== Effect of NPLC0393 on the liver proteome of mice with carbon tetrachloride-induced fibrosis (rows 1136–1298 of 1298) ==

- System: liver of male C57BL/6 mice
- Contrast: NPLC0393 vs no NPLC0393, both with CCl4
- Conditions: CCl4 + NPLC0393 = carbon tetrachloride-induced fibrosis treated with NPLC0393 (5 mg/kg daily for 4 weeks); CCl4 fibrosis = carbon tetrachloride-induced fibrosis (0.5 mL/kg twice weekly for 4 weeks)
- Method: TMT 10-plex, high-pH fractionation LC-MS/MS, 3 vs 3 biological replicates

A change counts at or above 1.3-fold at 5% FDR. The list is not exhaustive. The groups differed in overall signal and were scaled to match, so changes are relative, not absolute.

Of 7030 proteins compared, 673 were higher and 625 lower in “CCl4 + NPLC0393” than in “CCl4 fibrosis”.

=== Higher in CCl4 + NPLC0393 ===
gene,fold
Stoml2,1.3×
Nmnat3,1.3×
Atp5mj,1.3×
Vdac1,1.3×
Fcgrt,1.3×
Thnsl1,1.3×
Aldh1a1,1.3×
Pgrmc1,1.3×
Plekhh1,1.3×
Ethe1,1.3×
Adam23,1.3×
Baat,1.3×
Phf8,1.3×
Pja1,1.3×
Ndufa6,1.3×
Cyc1,1.3×
Amt,1.3×
Txnrd3,1.3×
Txnrd2,1.3×
Rhot1,1.3×
Hyal2,1.3×
Prkd3,1.3×
Lap3,1.3×
Sec14l4,1.3×
Ndufb4,1.3×
Ehd1,1.3×
Fam234a,1.3×
Clcn2,1.3×
Nudt16,1.3×
Mcat,1.3×
Csnk1d,1.3×
Sod2,1.3×
Rap2a,1.3×
Ldhd,1.3×
Ecsit,1.3×
Gpt,1.3×
Grhpr,1.3×
Mapre2,1.3×
Cox6b1,1.3×
Ndufa8,1.3×
Ndufs2,1.3×
Gphn,1.3×
Erap1,1.3×
Agmat,1.3×
Col18a1,1.3×
Clec4f,1.3×
Pacsin3,1.3×
Nipsnap1,1.3×
Mthfd1,1.3×
Oxsr1,1.3×
Aldh1l1,1.3×
Mmab,1.3×
Acat2,1.3×
Bbox1,1.3×
Irf3,1.3×
Ces1c,1.3×
Opa1,1.3×
Acy3,1.3×
N4bp2l1,1.3×
Gstm6,1.3×
Hycc2,1.3×
Sord,1.3×
Fggy,1.3×
Rab17,1.3×
Cyp4f3,1.3×
Micos13,1.3×
Ctsf,1.3×
Hpgd,1.3×
Clpx,1.3×
Fahd2a,1.3×
Man2c1,1.3×
Adprs,1.3×
Ak4,1.3×
Slc38a3,1.3×
Lancl1,1.3×
Samm50,1.3×
Pbld1,1.3×
Nags,1.3×
Mrps16,1.3×
Ibtk,1.3×
Pgghg,1.3×
Cavin2,1.3×
Dnajc11,1.3×
Sirt3,1.3×
Psme1,1.3×
Brk1,1.3×
Glyctk,1.3×
Mau2,1.3×
Abcb11,1.3×
Tlcd2,1.3×
Echdc2,1.3×
Dennd1a,1.3×
Atg4b,1.3×
Bdh2,1.3×
Rmdn3,1.3×
Pld4,1.3×
Ddc,1.3×
Eef2k,1.3×
Timm17b,1.3×
Manba,1.3×
Pisd,1.3×
Slc6a6,1.3×
Gsto1,1.3×
Idh2,1.3×
Ap2m1,1.3×

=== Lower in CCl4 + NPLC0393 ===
gene,fold
Arf5,1.3×
Nap1l1,1.3×
Tnfrsf1a,1.3×
Pdgfra,1.3×
Fmnl1,1.3×
Irf2bp1,1.3×
Plod1,1.3×
Pdcd5,1.3×
Calu,1.3×
Fgf2,1.3×
Fam76b,1.3×
Klc1,1.3×
Gmds,1.3×
Sting1,1.3×
Serpina10,1.3×
Lyz2/Lyz1,1.3×
Igf2bp2,1.3×
Mfsd8,1.3×
Nelfe,1.3×
Pofut2,1.3×
Smchd1,1.3×
Msr1,1.3×
Nop53,1.3×
Rhog,1.3×
Skap2,1.3×
Arhgef5,1.3×
Slc12a4,1.3×
Smarcc1,1.3×
Get4,1.3×
Paics,1.3×
Gsk3b,1.3×
Ubxn2b,1.3×
Gkap1,1.3×
Cenpc,1.3×
Tbc1d2b,1.3×
Ncf4,1.3×
Pcm1,1.3×
Pawr,1.3×
Uevld,1.3×
Galnt1,1.3×
Loxl1,1.3×
Golim4,1.3×
Reck,1.3×
Bpnt2,1.3×
Slc39a14,1.3×
Lgals1,1.3×
Cpeb3,1.3×
Ear2,1.3×
Apcs,1.3×
Arhgdia,1.3×
Mmrn2,1.3×
Nptn,1.3×
Cst3,1.3×
Clta,1.3×
Chmp4b,1.3×
Cpd,1.3×
Rcsd1,1.3×
Fam193a,1.3×